Title: NTF2 Nuclear transport factor 2, Oryza sativa [Q9XJ54]

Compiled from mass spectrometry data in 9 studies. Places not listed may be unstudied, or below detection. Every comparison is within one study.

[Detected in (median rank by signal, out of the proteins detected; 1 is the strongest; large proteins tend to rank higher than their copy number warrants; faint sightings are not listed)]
* shoot (Oryza sativa with Rhizoctonia solani): no. 340 of 4300 (1 study)
* shoot: no. 370 of 4300 (1 study)
* seed: no. 530 of 6000 (1 study)
* leaf: no. 700 of 5300 (6 studies, 360 to 1400)
* seedling: no. 820 of 4200 (1 study)
* cultured cells: no. 1100 of 1900 (1 study)
* leaf (Oryza sativa with Magnaporthe oryzae): no. 1400 of 2300 (1 study)